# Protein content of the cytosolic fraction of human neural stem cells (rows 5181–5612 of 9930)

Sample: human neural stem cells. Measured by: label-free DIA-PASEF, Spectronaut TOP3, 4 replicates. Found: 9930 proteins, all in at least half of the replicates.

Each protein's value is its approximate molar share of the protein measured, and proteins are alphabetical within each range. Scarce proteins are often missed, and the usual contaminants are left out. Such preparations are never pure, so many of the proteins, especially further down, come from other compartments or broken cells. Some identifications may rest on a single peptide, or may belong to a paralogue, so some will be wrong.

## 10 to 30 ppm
  AAMDC [Q9H7C9]  known location: cytoplasm
  ABITRAM [Q9NX38]  known location: nucleus and cell projection
  ACAD8 [Q9UKU7]  known location: mitochondrion
  ACTR5 [Q9H9F9]  known location: nucleus and cytoplasm
  ADAM22 [Q9P0K1]  known location: cell membrane and cell projection
  ADGRL1 [O94910]  known location: cell membrane and cell projection
  AHCTF1 [Q8WYP5]  known location: cytoplasm and nucleus
  AHDC1 [Q5TGY3]  known location: nucleus and chromosome
  ALG3 [Q92685]  known location: endoplasmic reticulum
  ALS2 [Q96Q42]
  AMBRA1 [Q9C0C7]  known location: endoplasmic reticulum and cytoplasm
  AMFR [Q9UKV5]  known location: endoplasmic reticulum
  AMOTL2 [Q9Y2J4]  known location: recycling endosome and cytoplasm
  ANAPC5 [Q9UJX4]  known location: nucleus and cytoplasm
  ANKLE2 [Q86XL3]  known location: endoplasmic reticulum
  ANKRD40 [Q6AI12]
  ANKRD46 [Q86W74]  known location: membrane
  AP5Z1 [O43299]  known location: cytoplasm and nucleus
  APAF1 [O14727]  known location: cytoplasm
  APH1A [Q96BI3]  known location: endoplasmic reticulum and Golgi
  APIP [Q96GX9]  known location: cytoplasm
  APPBP2 [Q92624]  known location: nucleus and cytoplasm
  ARFIP2 [P53365]  known location: Golgi
  ARHGAP19 [Q14CB8]  known location: nucleus
  ARHGAP39 [Q9C0H5]  known location: nucleus
  ARL14EP [Q8N8R7]  known location: cytoplasm
  ASAP2 [O43150]  known location: cytoplasm and Golgi
  ATF6B [Q99941]  known location: endoplasmic reticulum and nucleus
  ATG4C [Q96DT6]  known location: cytoplasm
  ATR [Q13535]  known location: nucleus and chromosome
  AURKB [Q96GD4]  known location: nucleus and chromosome
  AVL9 [Q8NBF6]  known location: recycling endosome and membrane
  BAG1 [Q99933]  known location: nucleus and cytoplasm
  BAP1 [Q92560]  known location: cytoplasm and nucleus
  BCAS3 [Q9H6U6]  known location: nucleus and cytoplasm
  BCKDK [O14874]  known location: mitochondrion
  BCL2L12 [Q9HB09]
  BDH1 [Q02338]  known location: mitochondrion
  BET1L [Q9NYM9]  known location: Golgi
  BLOC1S4 [Q9NUP1]  known location: cytoplasm
  BNIP2 [Q12982]  known location: cytoplasm and perinuclear region
  BRCA1 [P38398]  known location: nucleus and chromosome
  BRD8 [Q9H0E9]  known location: nucleus
  BRF1 [Q92994]  known location: nucleus
  BSDC1 [Q9NW68]
  C14orf119 [Q9NWQ9]  known location: mitochondrion
  C17orf113 [A0A1B0GUU1]
  C18orf21 [Q32NC0]
  C18orf32 [Q8TCD1]  known location: endoplasmic reticulum and lipid droplet
  C1orf50 [Q9BV19]
  C1orf52 [Q8N6N3]
  C2orf69 [Q8N8R5]  known location: mitochondrion
  CA4 [P22748]  known location: cell membrane
  CAB39L [Q9H9S4]
  CALCOCO2 [Q13137]  known location: cytoplasm and perinuclear region
  CAMKMT [Q7Z624]  known location: cytoplasm and nucleus
  CAMSAP2 [Q08AD1]  known location: cytoplasm and cytoskeleton
  CAMTA1 [Q9Y6Y1]  known location: nucleus and cytoplasm
  CAPN7 [Q9Y6W3]  known location: nucleus
  CAPNS1 [P04632]  known location: cytoplasm and cell membrane
  CASTOR2 [A6NHX0]  known location: cytoplasm and cytosol
  CCDC160 [A6NGH7]
  CCN2 [P29279]  known location: secreted and extracellular space
  CD320 [Q9NPF0]  known location: cell membrane
  CD58 [P19256]  known location: cell membrane
  CDC45 [O75419]  known location: nucleus and chromosome
  CELF3 [Q5SZQ8]  known location: nucleus and cytoplasm
  CENPW [Q5EE01]  known location: nucleus and chromosome
  CEP250 [Q9BV73]  known location: cytoplasm and perinuclear region
  CERS1 [P27544]  known location: endoplasmic reticulum
  CERS4 [Q9HA82]  known location: endoplasmic reticulum
  CHKB [Q9Y259]
  CHPF2 [Q9P2E5]  known location: Golgi
  CHUK [O15111]  known location: cytoplasm and nucleus
  CIAO2A [Q9H5X1]  known location: cytoplasm
  CIBAR1 [A1XBS5]  known location: cytoplasm and cytoskeleton
  CLCN6 [P51797]  known location: late endosome membrane
  CNTNAP1 [P78357]  known location: membrane and cell junction
  COG1 [Q8WTW3]  known location: Golgi
  COG6 [Q9Y2V7]  known location: Golgi
  COL26A1 [Q96A83]  known location: secreted and extracellular space
  COL4A1 [P02462]  known location: secreted and extracellular space
  COMMD6 [Q7Z4G1]  known location: nucleus and cytoplasm
  COQ5 [Q5HYK3]  known location: mitochondrion
  CRCP [O75575]  known location: nucleus and cell membrane
  CREBBP [Q92793]  known location: cytoplasm and nucleus
  CRTC1 [Q6UUV9]  known location: cytoplasm and nucleus
  CYP2S1 [Q96SQ9]  known location: endoplasmic reticulum and microsome membrane
  DAPK3 [O43293]  known location: nucleus and pml body
  DCAF11 [Q8TEB1]
  DCHS1 [Q96JQ0]  known location: cell membrane
  DCLK2 [Q8N568]  known location: cytoplasm and cytoskeleton
  DCP2 [Q8IU60]  known location: cytoplasm and p-body
  DDX55 [Q8NHQ9]  known location: nucleus and nucleoplasm
  DENND1A [Q8TEH3]  known location: cytoplasmic vesicle and clathrin-coated vesicle membrane
  DENND5B [Q6ZUT9]  known location: membrane
  DENND6A [Q8IWF6]  known location: recycling endosome and cytoplasm
  DHX35 [Q9H5Z1]
  DIP2C [Q9Y2E4]
  DIXDC1 [Q155Q3]  known location: cell junction and focal adhesion
  DMXL2 [Q8TDJ6]  known location: cytoplasmic vesicle and secretory vesicle
  DNASE2 [O00115]  known location: lysosome
  DNM1 [Q05193]  known location: cell membrane and membrane
  DPY19L4 [Q7Z388]  known location: membrane
  DTL [Q9NZJ0]  known location: nucleus and cytoplasm
  DTNA [Q9Y4J8]  known location: cytoplasm and synapse
  DTNBP1 [Q96EV8]  known location: cytoplasm and cytoplasmic vesicle membrane
  DTX3 [Q8N9I9]  known location: cytoplasm
  DUS1L [Q6P1R4]  known location: cytoplasm and nucleus
  DVL3 [Q92997]  known location: cytoplasm
  DYNC2LI1 [Q8TCX1]  known location: Golgi and cytoplasm
  DYNLT2B [Q8WW35]  known location: dynein axonemal particle
  E2F2 [Q14209]  known location: nucleus
  EED [O75530]  known location: nucleus and chromosome
  EGLN1 [Q9GZT9]  known location: cytoplasm and nucleus
  EIF4EBP1 [Q13541]  known location: cytoplasm and nucleus
  ELFN1 [P0C7U0]  known location: membrane and cell projection
  EML3 [Q32P44]  known location: cytoplasm and cytoskeleton
  ENDOG [Q14249]  known location: mitochondrion
  ENTPD4 [Q9Y227]  known location: cytoplasmic vesicle and autophagosome membrane
  EPPK1 [P58107]  known location: cytoplasm and cytoskeleton
  EVL [Q9UI08]  known location: cytoplasm and cytoskeleton
  EXTL3 [O43909]  known location: endoplasmic reticulum and Golgi
  FAM234A [Q9H0X4]  known location: membrane
  FAM53C [Q9NYF3]
  FAM8A1 [Q9UBU6]  known location: membrane
  FAT3 [Q8TDW7]  known location: membrane
  FAT4 [Q6V0I7]  known location: membrane
  FBLN7 [Q53RD9]  known location: secreted and extracellular space
  FBN1 [P35555]  known location: secreted and extracellular space
  FBXL12 [Q9NXK8]
  FBXL19 [Q6PCT2]  known location: cytoplasm and nucleus
  FBXL20 [Q96IG2]  known location: cytoplasm
  FGFR1 [P11362]  known location: cell membrane and nucleus
  FGFR3 [P22607]  known location: cell membrane and cytoplasmic vesicle
  FHIP2A [Q5W0V3]
  FLCN [Q8NFG4]  known location: lysosome and cytoplasm
  FPGS [Q05932]  known location: mitochondrion and cytoplasm
  FRMD4A [Q9P2Q2]  known location: cytoplasm and cytoskeleton
  FRYL [O94915]
  FUCA2 [Q9BTY2]  known location: secreted
  FXYD6 [Q9H0Q3]  known location: cell membrane
  FZD5 [Q13467]  known location: cell membrane and Golgi
  FZR1 [Q9UM11]  known location: nucleus and cytoplasm
  GALNT16 [Q8N428]  known location: Golgi
  GAP43 [P17677]  known location: cell membrane and cell projection
  GATAD2B [Q8WXI9]  known location: nucleus and chromosome
  GCFC2 [P16383]  known location: nucleus and nucleoplasm
  GDE1 [Q9NZC3]  known location: cell membrane and cytoplasmic vesicle membrane
  GEMIN2 [O14893]  known location: nucleus and gem
  GET1 [O00258]  known location: endoplasmic reticulum
  GID4 [Q8IVV7]
  GPATCH2 [Q9NW75]  known location: nucleus and nucleolus
  GPD1L [Q8N335]  known location: cytoplasm
  GPN2 [Q9H9Y4]
  GPR107 [Q5VW38]  known location: cell membrane and Golgi
  GPRASP2 [Q96D09]
  GPS2 [Q13227]  known location: nucleus and mitochondrion
  GRAMD1A [Q96CP6]  known location: endoplasmic reticulum and cell membrane
  GYG2 [O15488]  known location: cytoplasm and nucleus
  HACD2 [Q6Y1H2]  known location: endoplasmic reticulum
  HDAC7 [Q8WUI4]  known location: nucleus and cytoplasm
  HEATR5A [Q86XA9]
  HECTD3 [Q5T447]  known location: cytoplasm and perinuclear region
  HECTD4 [Q9Y4D8]  known location: membrane
  HFM1 [A2PYH4]
  HID1 [Q8IV36]  known location: cytoplasm and Golgi
  HLA-C [P10321]  known location: cell membrane and endoplasmic reticulum
  HMGCR [P04035]  known location: endoplasmic reticulum and peroxisome
  IFT172 [Q9UG01]  known location: cell projection and cilium
  IFT43 [Q96FT9]  known location: cytoplasm and cytoskeleton
  IFT56 [A0AVF1]  known location: cell projection and cilium
  IGSF3 [O75054]  known location: membrane
  INPP5B [P32019]  known location: cytoplasm and cytosol
  INPP5J [Q15735]  known location: cytoplasm
  INTS14 [Q96SY0]  known location: nucleus
  INTS4 [Q96HW7]  known location: nucleus and cytoplasm
  INTS5 [Q6P9B9]  known location: nucleus and cytoplasm
  IP6K1 [Q92551]  known location: cytoplasm and nucleus
  ISG15 [P05161]  known location: cytoplasm and secreted
  ITGB5 [P18084]  known location: cell membrane
  ITPA [Q9BY32]  known location: cytoplasm
  ITPK1 [Q13572]
  KANSL3 [Q9P2N6]  known location: nucleus and mitochondrion
  KDM3A [Q9Y4C1]  known location: cytoplasm and nucleus
  KDM4A [O75164]  known location: nucleus
  KIAA1549 [Q9HCM3]  known location: membrane and cell projection
  KIF18A [Q8NI77]  known location: cell projection and ruffle
  KIF22 [Q14807]  known location: nucleus and cytoplasm
  KIRREL1 [Q96J84]  known location: cell membrane
  KLF16 [Q9BXK1]  known location: nucleus
  KLHL11 [Q9NVR0]
  KLHL3 [Q9UH77]  known location: cytoplasm and cytosol
  L1CAM [P32004]  known location: cell membrane and cell projection
  LCMT2 [O60294]
  LEPROTL1 [O95214]  known location: membrane
  LIMK2 [P53671]  known location: cytoplasm and cytoskeleton
  LIN9 [Q5TKA1]  known location: nucleus and nucleoplasm
  LLGL2 [Q6P1M3]  known location: cytoplasm
  LPCAT4 [Q643R3]  known location: endoplasmic reticulum
  LRCH2 [Q5VUJ6]
  LRP8 [Q14114]  known location: cell membrane and secreted
  LTBP1 [Q14766]  known location: secreted and extracellular space
  LTBP4 [Q8N2S1]  known location: secreted and extracellular space
  MACROH2A1 [O75367]  known location: nucleus and chromosome
  MACROH2A2 [Q9P0M6]  known location: nucleus and chromosome
  MAGI2 [Q86UL8]  known location: cytoplasm and late endosome
  MAL2 [Q969L2]  known location: cell membrane and apical cell membrane
  MAN2A2 [P49641]  known location: Golgi
  MAP4K3 [Q8IVH8]
  MAP7 [Q14244]  known location: cytoplasm and perinuclear region
  MAPDA [Q6DHV7]
  MAPK7 [Q13164]  known location: cytoplasm and nucleus
  MAPK9 [P45984]  known location: cytoplasm and nucleus
  MCM3AP [O60318]  known location: nucleus and nuclear pore complex
  MCUB [Q9NWR8]  known location: mitochondrion
  MDM1 [Q8TC05]  known location: nucleus and cytoplasm
  MEA1 [Q16626]
  MED19 [A0JLT2]  known location: nucleus
  MEMO1 [Q9Y316]
  MGAT1 [P26572]  known location: Golgi and cytoplasm
  MGAT2 [Q10469]  known location: Golgi
  MINDY3 [Q9H8M7]  known location: nucleus
  MIPOL1 [Q8TD10]
  MITD1 [Q8WV92]  known location: late endosome membrane and midbody
  MNAT1 [P51948]  known location: nucleus
  MOCS2 [O96007]  known location: cytoplasm and cytosol
  MOCS3 [O95396]  known location: cytoplasm and cytosol
  MPG [P29372]  known location: cytoplasm and mitochondrion
  MROH2B [Q7Z745]  known location: cytoplasm and cytoplasmic vesicle
  MRPL10 [Q7Z7H8]  known location: mitochondrion
  MRPL33 [O75394]  known location: mitochondrion
  MRPS16 [Q9Y3D3]  known location: mitochondrion
  MT-CO3 [P00414]  known location: mitochondrion
  MTMR12 [Q9C0I1]  known location: cytoplasm and sarcoplasmic reticulum
  MVB12B [Q9H7P6]  known location: endosome and late endosome membrane
  MYO1D [O94832]  known location: cytoplasm and perikaryon
  NAP1L5 [Q96NT1]  known location: nucleus
  NCKIPSD [Q9NZQ3]  known location: nucleus
  NDN [Q99608]  known location: perikaryon and nucleus
  NDRG2 [Q9UN36]  known location: cytoplasm and perinuclear region
  NEBL [O76041]  known location: cytoplasm
  NECAB2 [Q7Z6G3]  known location: cytoplasm and cell projection
  NEK1 [Q96PY6]  known location: nucleus and cytoplasm
  NEK3 [P51956]  known location: cytoplasm and cell projection
  NEXN [Q0ZGT2]  known location: cytoplasm and cytoskeleton
  NFYC [Q13952]  known location: nucleus
  NGLY1 [Q96IV0]  known location: cytoplasm
  NKAP [Q8N5F7]  known location: nucleus
  NOL12 [Q9UGY1]  known location: nucleus and nucleolus
  NOTCH1 [P46531]  known location: cell membrane and late endosome membrane
  NR1H2 [P55055]  known location: nucleus
  NR2F6 [P10588]  known location: nucleus
  NUDT14 [O95848]  known location: cytoplasm
  NUMBL [Q9Y6R0]  known location: cytoplasm
  OPTN [Q96CV9]  known location: cytoplasm and perinuclear region
  ORAI1 [Q96D31]  known location: cell membrane and basolateral cell membrane
  ORC2 [Q13416]  known location: nucleus
  ORC5 [O43913]  known location: nucleus and chromosome
  OTUD5 [Q96G74]  known location: nucleus
  OTULINL [Q9NUU6]  known location: cytoplasm and endoplasmic reticulum
  PAK1IP1 [Q9NWT1]  known location: nucleus and nucleolus
  PALD1 [Q9ULE6]  known location: cytoplasm and cytosol
  PANK1 [Q8TE04]  known location: cytoplasm and nucleus
  PARD6G [Q9BYG4]  known location: cytoplasm and cell membrane
  PCDHA3 [Q9Y5H8]  known location: cell membrane
  PCIF1 [Q9H4Z3]  known location: nucleus
  PDCD2 [Q16342]  known location: nucleus
  PDE3B [Q13370]  known location: membrane
  PDZD11 [Q5EBL8]  known location: secreted and cytoplasm
  PFKFB2 [O60825]
  PGS1 [Q32NB8]  known location: mitochondrion
  PIAS2 [O75928]  known location: nucleus and pml body
  PIGU [Q9H490]  known location: endoplasmic reticulum
  PIMREG [Q9BSJ6]  known location: nucleus and nucleolus
  PITPNC1 [Q9UKF7]  known location: cytoplasm
  PLEKHG1 [Q9ULL1]
  PLEKHG2 [Q9H7P9]
  PLOD2 [O00469]  known location: rough endoplasmic reticulum membrane
  PLXDC2 [Q6UX71]  known location: membrane
  PNPLA8 [Q9NP80]  known location: endoplasmic reticulum and mitochondrion
  PNPO [Q9NVS9]
  POMGNT2 [Q8NAT1]  known location: endoplasmic reticulum
  PPCDC [Q96CD2]
  PRKD1 [Q15139]  known location: cytoplasm and cell membrane
  PROSER1 [Q86XN7]
  PRSS23 [O95084]  known location: secreted
  PSD3 [Q9NYI0]  known location: cell membrane and cell projection
  PTAR1 [Q7Z6K3]
  PTCD2 [Q8WV60]  known location: mitochondrion
  PTDSS2 [Q9BVG9]  known location: endoplasmic reticulum
  PTS [Q03393]
  PTX3 [P26022]  known location: secreted
  PXMP2 [Q9NR77]  known location: peroxisome
  QRICH1 [Q2TAL8]  known location: nucleus and cytoplasm
  RAB33B [Q9H082]  known location: Golgi and preautophagosomal structure membrane
  RAB3C [Q96E17]  known location: cell membrane
  RABEPK [Q7Z6M1]  known location: cytoplasm and endosome membrane
  RABGEF1 [Q9UJ41]  known location: cytoplasm and early endosome
  RAP2A [P10114]  known location: midbody and cell projection
  RASA3 [Q14644]  known location: cell membrane
  RASSF2 [P50749]  known location: nucleus and cytoplasm
  RB1CC1 [Q8TDY2]  known location: nucleus and cytoplasm
  RBM48 [Q5RL73]
  RBPMS [Q93062]  known location: nucleus and cytoplasm
  RCOR3 [Q9P2K3]  known location: nucleus
  REEP5 [Q00765]  known location: endoplasmic reticulum and sarcoplasmic reticulum membrane
  REEP6 [Q96HR9]  known location: endoplasmic reticulum and cytoplasmic vesicle
  RETSAT [Q6NUM9]  known location: endoplasmic reticulum
  RHPN2 [Q8IUC4]  known location: cytoplasm and perinuclear region
  RIOK2 [Q9BVS4]  known location: cytoplasm
  RIPOR1 [Q6ZS17]  known location: cytoplasm and Golgi
  RNF121 [Q9H920]  known location: endoplasmic reticulum
  RNF13 [O43567]  known location: endoplasmic reticulum and late endosome membrane
  RNF167 [Q9H6Y7]  known location: lysosome and endosome membrane
  ROGDI [Q9GZN7]  known location: nucleus and presynapse
  ROMO1 [P60602]  known location: mitochondrion
  RPAP2 [Q8IXW5]  known location: cytoplasm and nucleus
  RPL22L1 [Q6P5R6]
  RRAGA [Q7L523]  known location: cytoplasm and nucleus
  RSBN1L [Q6PCB5]  known location: nucleus
  RSRC1 [Q96IZ7]  known location: nucleus and cytoplasm
  SACS [Q9NZJ4]  known location: cytoplasm
  SAPCD2 [Q86UD0]  known location: cytoplasm and nucleus
  SASS6 [Q6UVJ0]  known location: cytoplasm and cytoskeleton
  SAT2 [Q96F10]  known location: cytoplasm
  SBF2 [Q86WG5]  known location: cytoplasm and perinuclear region
  SCO2 [O43819]  known location: mitochondrion
  SCRN2 [Q96FV2]
  SEL1L3 [Q68CR1]  known location: membrane
  SELENOK [Q9Y6D0]  known location: endoplasmic reticulum and cell membrane
  SELENOT [P62341]  known location: endoplasmic reticulum
  SENP8 [Q96LD8]
  SERPING1 [P05155]  known location: secreted
  SH3RF1 [Q7Z6J0]  known location: cytoplasm and perinuclear region
  SHARPIN [Q9H0F6]  known location: cytoplasm and cytosol
  SIGMAR1 [Q99720]  known location: nucleus and cytoplasmic vesicle
  SIKE1 [Q9BRV8]  known location: cytoplasm
  SIVA1 [O15304]  known location: cytoplasm and nucleus
  SLBP [Q14493]  known location: cytoplasm and nucleus
  SLC22A13 [Q9Y226]  known location: apical cell membrane
  SLC27A2 [O14975]  known location: endoplasmic reticulum and peroxisome
  SLC49A4 [Q96SL1]  known location: lysosome
  SMARCAL1 [Q9NZC9]  known location: nucleus
  SMG7 [Q92540]  known location: cytoplasm and nucleus
  SMUG1 [Q53HV7]  known location: nucleus
  SMYD3 [Q9H7B4]  known location: cytoplasm and nucleus
  SNIP1 [Q8TAD8]  known location: nucleus
  SNRPB [P14678]  known location: cytoplasm and cytosol
  SNX7 [Q9UNH6]  known location: early endosome membrane
  SOS1 [Q07889]
  SOX21 [Q9Y651]  known location: nucleus
  SPATS2L [Q9NUQ6]  known location: cytoplasm and nucleus
  SPG11 [Q96JI7]  known location: cytoplasm and cytosol
  SPICE1 [Q8N0Z3]  known location: cytoplasm and cytoskeleton
  SPPL2A [Q8TCT8]  known location: late endosome membrane and lysosome
  SRBD1 [Q8N5C6]
  SREBF2 [Q12772]  known location: endoplasmic reticulum and Golgi
  SRSF10 [O75494]  known location: nucleus and cytoplasm
  STBD1 [O95210]  known location: preautophagosomal structure membrane and endoplasmic reticulum
  STEEP1 [Q9H5V9]  known location: cytoplasm and endoplasmic reticulum
  STK38L [Q9Y2H1]  known location: cytoplasm and cytoskeleton
  SUMF1 [Q8NBK3]  known location: endoplasmic reticulum
  SURF2 [Q15527]
  SZRD1 [Q7Z422]
  TACC1 [O75410]  known location: cytoplasm and nucleus
  TADA1 [Q96BN2]  known location: nucleus
  TAF5L [O75529]  known location: nucleus
  TANGO6 [Q9C0B7]  known location: membrane
  TBCK [Q8TEA7]  known location: cytoplasm and cytoskeleton
  TCTN3 [Q6NUS6]  known location: membrane
  TDG [Q13569]  known location: nucleus
  TENT4B [Q8NDF8]  known location: nucleus and nucleolus
  TGFBR1 [P36897]  known location: cell membrane and cell junction
  THOC7 [Q6I9Y2]  known location: cytoplasm and nucleus
  TIMM22 [Q9Y584]  known location: mitochondrion
  TIMP3 [P35625]  known location: secreted and extracellular space
  TJAP1 [Q5JTD0]  known location: Golgi and cell junction
  TLCD3A [Q8TBR7]  known location: cell membrane
  TLK1 [Q9UKI8]  known location: nucleus
  TM7SF3 [Q9NS93]  known location: cell membrane
  TMEFF1 [Q8IYR6]  known location: cell membrane
  TMEM11 [P17152]  known location: mitochondrion
  TMEM179B [Q7Z7N9]  known location: membrane
  TMEM192 [Q8IY95]  known location: lysosome and late endosome
  TMEM222 [Q9H0R3]  known location: membrane and cell projection
  TMEM41A [Q96HV5]  known location: membrane
  TNRC18 [O15417]
  TOP3B [O95985]
  TOPBP1 [Q92547]  known location: nucleus and chromosome
  TOR2A [Q5JU69]  known location: endoplasmic reticulum
  TOR3A [Q9H497]  known location: cytoplasm and endoplasmic reticulum
  TRAPPC1 [Q9Y5R8]  known location: Golgi and endoplasmic reticulum
  TRDMT1 [O14717]  known location: cytoplasm
  TRIM36 [Q9NQ86]  known location: cytoplasm and cytoplasmic vesicle
  TRMT2A [Q8IZ69]  known location: cytoplasm and cytosol
  TRPM7 [Q96QT4]  known location: cell membrane and cytoplasmic vesicle membrane
  TSC22D2 [O75157]
  TSEN54 [Q7Z6J9]  known location: nucleus and nucleolus
  TTC17 [Q96AE7]  known location: cytoplasm and cell membrane
  TTC39C [Q8N584]
  TTL [Q8NG68]
  TXNRD2 [Q9NNW7]  known location: mitochondrion
  TYW3 [Q6IPR3]
  UBTD2 [Q8WUN7]  known location: cytoplasm
  UNC119 [Q13432]  known location: cytoplasm and cytoskeleton
  UQCC3 [Q6UW78]  known location: mitochondrion
  USE1 [Q9NZ43]  known location: endoplasmic reticulum
  USP25 [Q9UHP3]  known location: cytoplasm and nucleus
  USP9Y [O00507]
  UTP4 [Q969X6]  known location: nucleus and nucleolus
  VAMP2 [P63027]  known location: cytoplasmic vesicle and secretory vesicle
  VPS37C [A5D8V6]  known location: late endosome membrane
  VWA1 [Q6PCB0]  known location: secreted and extracellular space
  WDR20 [Q8TBZ3]  known location: cytoplasm and nucleus
  WDR44 [Q5JSH3]  known location: cytoplasm and cytosol
  WDR45B [Q5MNZ6]  known location: preautophagosomal structure and lysosome
  WDR59 [Q6PJI9]  known location: lysosome
  WDTC1 [Q8N5D0]
  WWOX [Q9NZC7]  known location: cytoplasm and nucleus
  YIPF3 [Q9GZM5]  known location: cell membrane and cytoplasm
  ZC3H8 [Q8N5P1]  known location: nucleus
  ZFAND1 [Q8TCF1]  known location: cytoplasm and stress granule
  ZNF330 [Q9Y3S2]  known location: nucleus and nucleolus
  ZNF346 [Q9UL40]  known location: nucleus and nucleolus
  ZNF516 [Q92618]  known location: nucleus
  ZNF629 [Q9UEG4]  known location: nucleus
  ZNF738 [Q8NE65]  known location: nucleus
  ZNF787 [Q6DD87]  known location: nucleus
  ZNF830 [Q96NB3]  known location: nucleus and chromosome
  ZNF841 [Q6ZN19]  known location: nucleus
  ZSCAN18 [Q8TBC5]  known location: nucleus